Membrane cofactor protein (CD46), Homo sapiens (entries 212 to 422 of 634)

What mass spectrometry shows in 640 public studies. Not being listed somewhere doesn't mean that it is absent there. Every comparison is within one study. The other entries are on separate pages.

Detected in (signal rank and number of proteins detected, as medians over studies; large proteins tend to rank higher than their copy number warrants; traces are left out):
  nasal epithelium ALI culture (Homo sapiens with Severe acute respiratory syndrome coronavirus 2) — #2300 of 4300 (1 study)
  A431 cells — #3100 of 8000 (2 studies, 2900 to 3400)
  OV81.2 cells — #3000 of 7200 (1 study)
  T-REx-293 cells — #3300 of 8900 (1 study)
  IMR-90 cells — #3000 of 7500 (1 study)
  bone marrow plasma cells — #2700 of 5900 (1 study)
  prostate cancer cells — #3200 of 8400 (2 studies, 2200 to 4200)
  HGEK-16 gingival keratinocytes — #2000 of 3100 (1 study)
  LNCaP AI cells — #2900 of 6700 (1 study)
  T24 cells — #3100 of 7700 (2 studies, 2600 to 3600)
  aortic endothelial cells — #2800 of 6100 (2 studies, 1900 to 3600)
  HCT116 cells — #3000 of 7000 (14 studies, middle half 2500 to 3800)
  podocytes — #1900 of 2900 (1 study)
  A549 cells — #2900 of 6500 (21 studies, middle half 2500 to 3200)
  QH cells — #2100 of 3500 (1 study)
  BeWo b30 cells — #2300 of 4000 (1 study)
  ovarian tumor — #3100 of 7300 (3 studies, 2300 to 4500)
  Caki-1 cells — #2100 of 3400 (1 study)
  AML cells — #2900 of 6300 (2 studies, 2200 to 3600)
  dermal fibroblasts — #2800 of 5800 (6 studies, 750 to 3200)
  fibroblasts (Homo sapiens with Murine respirovirus) — #3100 of 7300 (1 study)
  brain endothelial cells — #3400 of 8500 (1 study)
  hTERT RPE-1 cells — #3200 of 7800 (2 studies, 2400 to 4100)
  HCC1937 cells — #2300 of 4100 (1 study)
  pancreatic cancer cells — #3100 of 7000 (2 studies, 1500 to 4700)
  ES-2 cells — #2600 of 4800 (1 study)
  skin — #2500 of 4400 (2 studies, 2000 to 2900)
  breast — #3000 of 6600 (2 studies, 2800 to 3200)
  PC-3 cells — #3100 of 6900 (5 studies, 1300 to 4300)
  THP-1 cells — #2900 of 6000 (5 studies, 2000 to 3700)
  Flp-In 293 cells — #3300 of 7700 (1 study)
  1321N1 cells — #4000 of 11000 (1 study)
  HT-1080 cells — #3000 of 6100 (2 studies, 2100 to 3800)
  MCF7 and T47D cells — #3300 of 7400 (1 study)
  stem cell-derived islets — #2600 of 4700 (1 study)
  transplanted colon organoids — #3100 of 6700 (1 study)
  pericytes — #3100 of 6500 (1 study)
  liver endothelial cells — #3500 of 8400 (1 study)
  kidney tubulointerstitium — #3200 of 6800 (1 study)
  SKM-1 cells — #3000 of 6000 (1 study)
  H4 neuroglioma cells — #2300 of 3500 (1 study)
  K562 cells — #3300 of 7200 (12 studies, middle half 2900 to 4000)
  HSC-6 cells — #2200 of 3200 (1 study)
  BT-549 cells — #3400 of 7500 (1 study)
  liver sinusoidal endothelial cells — #3200 of 6800 (1 study)
  EA.hy926 cells — #3500 of 7900 (2 studies, 2500 to 4400)
  cultured cancer cells — #3600 of 8300 (1 study)
  prefrontal cortex — #3600 of 8500 (1 study)
  OMM2.3 cells — #2300 of 3300 (1 study)
  brain microvascular endothelial cells — #2900 of 5300 (3 studies, 2200 to 3400)
  liver — #3000 of 5600 (7 studies, 2200 to 5000)
  iPSC-derived neurons — #3600 of 8100 (3 studies, 2500 to 5500)
  kidney cortex — #2700 of 4600 (2 studies, 1900 to 3600)
  umbilical vein endothelial cells — #3100 of 5900 (2 studies, 2900 to 3200)
  occipital artery — #2600 of 4200 (1 study)
  T cells — #2700 of 4600 (2 studies, 2500 to 3000)
  OVCAR-8 cells — #3300 of 6600 (1 study)
  OCI-AML2 cells — #2700 of 4400 (2 studies, 1200 to 4200)
  A375R cells — #3000 of 5600 (1 study)
  glioma stem cells — #3700 of 8500 (2 studies, 2500 to 5000)
  lung microvascular endothelial cells — #2800 of 4600 (1 study)
  SKOV3-IP1 cells — #3200 of 6300 (1 study)
  femoral artery — #2500 of 3600 (1 study)
  HEL cells — #3000 of 5500 (1 study)
  exocrine pancreas — #3100 of 5800 (2 studies, 2600 to 3600)
  U-87 MG cells — #3600 of 7900 (2 studies, 2900 to 4400)
  DAOY cells — #3400 of 7000 (1 study)
  SIG-M5 cells — #3100 of 5800 (1 study)
  THP-1 macrophages — #3100 of 5500 (3 studies, 2400 to 3500)
  KM12SM cells — #3400 of 6700 (1 study)
  iPSC-derived astrocytes (Homo sapiens with JC polyomavirus) — #3600 of 7600 (1 study)
  SW1990 cells — #3500 of 7000 (1 study)
  neural stem cells — #3900 of 8400 (2 studies, 3600 to 4100)
  coronary artery endothelial cells — #2900 of 4800 (1 study)
  OCI-AML3 cells — #2700 of 4100 (3 studies, 940 to 3900)
  kidney endothelial cells — #3900 of 8500 (1 study)
  MDA-MB-415 cells — #2700 of 4000 (1 study)
  SNU-387 cells — #3400 of 6300 (2 studies, 3100 to 3700)
  HEK293T cells — #3500 of 6900 (10 studies, middle half 2700 to 4300)
  NCI-H660 cells — #4100 of 9500 (1 study)
  pleura — #3200 of 5500 (1 study)
  lung endothelial cells — #4000 of 8500 (1 study)
  NCI-H929 cells — #4000 of 8500 (1 study)
  luminal progenitor cells — #3300 of 5800 (1 study)
  lymphoma cell lines — #4100 of 9100 (1 study)
  HEK293 cells — #3700 of 7200 (19 studies, middle half 3000 to 4300)
  temporal artery — #2800 of 4200 (1 study)
  NCI-H292 cells — #3400 of 6000 (1 study)
  JJN-3 cells — #4000 of 8400 (1 study)
  jejunal enteroids — #3600 of 6700 (1 study)
  CD4+ CAR-T cells — #3100 of 5100 (1 study)
  OVSAHO cells — #3100 of 5000 (1 study)
  ovarian clear cell carcinoma cells — #3400 of 6100 (1 study)
  iPSC-derived cardiomyocytes — #3600 of 6500 (3 studies, 3500 to 3900)
  head and neck squamous cell carcinoma tumor — #4200 of 9200 (1 study)
  pancreatic islets — #3400 of 5800 (2 studies, 3200 to 3500)
  RCC4 cells — #3500 of 6300 (1 study)
  mammary epithelial and breast cancer cell lines — #2900 of 4300 (1 study)
  PEO1 cells — #3600 of 6300 (1 study)
  A375 cells — #3700 of 6800 (7 studies, 2200 to 5300)
  U251 cells — #3300 of 5400 (1 study)
  cultured adipocytes — #3500 of 6000 (1 study)
  PSN1 cells — #4300 of 8900 (1 study)
  hepatocytes — #3200 of 5100 (1 study)
  Ewing sarcoma cells — #3900 of 7300 (1 study)
  pluripotent stem cells — #3400 of 5600 (1 study)
  TT cells — #4100 of 8100 (1 study)
  iPSC-derived myoblasts — #3400 of 5700 (1 study)
  HL-60 cells — #3500 of 5800 (2 studies, 3300 to 3700)
  renal proximal tubular epithelial cells — #4000 of 7500 (1 study)
  U1 cells (Homo sapiens with Human immunodeficiency virus 1) — #3700 of 6400 (1 study)
  LNCaP cells — #3700 of 6400 (4 studies, 3100 to 4500)
  MM6 cells — #3500 of 5900 (1 study)
  monocyte-derived macrophages — #3500 of 5700 (3 studies, 1800 to 3800)
  dermal lymphatic endothelial cells — #3100 of 4600 (1 study)
  EGI-1 cells — #3500 of 5800 (1 study)
  ME-1 cells — #3500 of 5800 (1 study)
  1BR3-hTERT cells — #4000 of 7400 (1 study)
  RKO cells — #3900 of 7100 (2 studies)
  iPSC-derived midbrain dopaminergic neurons — #3800 of 6800 (2 studies, 3500 to 4100)
  renal proximal tubular epithelial cells (Homo sapiens with BK polyomavirus) — #4000 of 7500 (1 study)
  gingival fibroblasts (Homo sapiens with Human alphaherpesvirus 1) — #3300 of 5200 (1 study)
  GAMG cells — #3900 of 7000 (2 studies, 3200 to 4600)
  HEK293T cells (Homo sapiens with Severe acute respiratory syndrome coronavirus 2) — #3400 of 5200 (1 study)
  Hs 578T cells — #3500 of 5800 (1 study)
  embryoid bodies — #4000 of 7200 (1 study)
  SUM159PT cells — #3800 of 6400 (2 studies, 3100 to 4400)
  leukemic stem/progenitor cells — #4200 of 7800 (1 study)
  cerebral organoids — #4100 of 7500 (3 studies, 2000 to 4700)
  lentoid bodies — #4400 of 8700 (1 study)
  microglia — #4100 of 7200 (1 study)
  NCI-H1975 cells — #4300 of 7900 (1 study)
  intestinal epithelial cell monolayers — #3600 of 5500 (1 study)
  HFFF-TERT fibroblasts (Homo sapiens with human cytomegalovirus) — #4100 of 7300 (1 study)
  RS4;11 cells — #3700 of 5800 (1 study)
  naive T cells — #3600 of 5400 (1 study)
  SK-MEL-147 cells — #4400 of 8000 (1 study)
  UT-7 cells — #3800 of 5900 (1 study)
  H1299 cells — #4300 of 7500 (2 studies, 3600 to 5000)
  right atrium — #3600 of 5300 (1 study)
  tumor pericytes — #3700 of 5600 (1 study)
  HCCLM3 cells — #3800 of 5800 (1 study)
  BT-474 cells — #4500 of 8000 (2 studies, 3800 to 5100)
  peripheral blood leukemia cells — #3800 of 5600 (1 study)
  Ewing sarcoma xenograft tumors (Homo sapiens with Mus musculus) — #3800 of 5600 (1 study)
  COR-L24 cells — #4700 of 8500 (1 study)
  embryonic stem cells — #4900 of 9300 (2 studies, 4400 to 5400)
  BLM cells — #4400 of 7700 (1 study)
  SK-MEL-28 cells — #5300 of 11000 (1 study)
  U-937 cells — #4000 of 6100 (4 studies, 1800 to 4000)
  HFFF-TERT fibroblasts (Homo sapiens with Human betaherpesvirus 5) — #4300 of 7000 (2 studies, 4100 to 4500)
  OCI-Ly1 cells — #4600 of 7900 (1 study)
  SET-2 cells — #4000 of 5900 (1 study)
  colon cancer cells — #4000 of 6100 (1 study)
  HAP1 cells — #4500 of 7400 (6 studies, 3600 to 5500)
  GSC456 glioblastoma stem cells — #4400 of 7000 (1 study)
  BE(2)-C cells — #4500 of 7400 (1 study)
  Jurkat cells — #4600 of 7600 (4 studies, 4000 to 5300)
  BJ-5ta cells — #4200 of 6400 (1 study)
  synovial fibroblasts — #4100 of 6000 (1 study)
  MEL202 R625G-DEG cells — #4700 of 7900 (1 study)
  NCI-H2030 cells — #4200 of 6200 (1 study)
  Mono-Mac-6 cells — #4100 of 6000 (1 study)
  SK-MEL-2 cells — #4300 of 6600 (1 study)
  mobilized peripheral blood CD34+ cells — #4900 of 8300 (1 study)
  jejunal mucosa — #4300 of 6400 (1 study)
  mesenchymal stem cells — #4500 of 6800 (1 study)
  RC-K8 cells — #4900 of 7800 (1 study)
  skin fibroblasts — #4700 of 7300 (2 studies, 3300 to 6100)
  pancreatic neuroendocrine neoplasm — #4600 of 7000 (1 study)
  melanoma — #5000 of 7400 (2 studies, 4800 to 5200)
  cholangiocytes — #5000 of 7500 (1 study)
  A2780 cells — #5000 of 7300 (3 studies, 3300 to 5100)
  induced neurons — #5500 of 8700 (2 studies, 4400 to 6500)
  Merkel cell carcinoma xenograft tumor (Homo sapiens with Mus musculus) — #6100 of 11000 (1 study)
  iPSC-derived dopaminergic neurons — #5500 of 8800 (1 study)
  SH-SY5Y cells — #5900 of 9400 (3 studies, 3500 to 6600)
  LPS141 cells — #5600 of 8200 (1 study)

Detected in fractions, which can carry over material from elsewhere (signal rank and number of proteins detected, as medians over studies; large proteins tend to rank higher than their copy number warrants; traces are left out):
  BJAB cells, cell surface — #1 of 940 (1 study)
  N/TERT keratinocytes, cell surface — #67 of 2800 (1 study)
  B cells, cell surface (Homo sapiens with Human gammaherpesvirus 4) — #32 of 410 (1 study)
  MM.1S cells, cell surface — #85 of 2900 (1 study)
  B cells, cell surface — #31 of 380 (1 study)
  THP-1 cells, cell surface — #41 of 540 (1 study)
  HaCaT cells, cell surface — #59 of 1100 (1 study)
  HFFF-TERT fibroblasts, cell surface — #78 of 1900 (2 studies, 66 to 89)
  CD4+ T cells, cell surface — #37 of 420 (1 study)
  pancreatic stellate cells, cell surface — #97 of 1800 (1 study)
  plasma cells, cell surface — #140 of 3500 (1 study)
  HF-TERT fibroblasts, cell surface (Homo sapiens with human cytomegalovirus) — #100 of 1700 (1 study)
  monocytes, cell surface — #59 of 500 (1 study)
  T128 cells, cell surface — #150 of 2800 (1 study)
  SEM cells, cell surface — #150 of 2400 (1 study)
  kidney organoids, cell surface — #57 of 350 (1 study)
  CD138+ myeloma plasma cells, cell surface — #70 of 510 (1 study)
  PANC-1 cells, cell surface — #120 of 1400 (1 study)
  ARPE-19 cells, extracellular vesicles — #160 of 1700 (1 study)
  OVCAR-8 cells, cell surface — #150 of 1300 (1 study)
  LS1034 cells, culture medium — #330 of 5700 (1 study)
  REH cells, cell surface — #220 of 2300 (1 study)
  MIA PaCa-2 cells, cell surface — #180 of 1300 (1 study)
  SUP-B15 cells, cell surface — #240 of 2300 (1 study)
  BV-173 cells, cell surface — #260 of 2500 (1 study)
  pancreatic cancer cell lines, cell surface — #330 of 3600 (1 study)
  B-ALL cell lines, cell surface — #150 of 750 (1 study)
  TOM-1 cells, cell surface — #280 of 2300 (1 study)
  MDA-MB-231 cells, cell surface — #120 of 450 (1 study)
  A549 cells, early endosomes (Homo sapiens with Influenza A virus) — #510 of 7400 (1 study)
  CD14+ monocytes, cell surface — #140 of 500 (1 study)
  colorectal cancer organoids, culture medium — #390 of 3700 (1 study)
  HEK293T cells, extracellular vesicles — #420 of 3400 (2 studies, 190 to 660)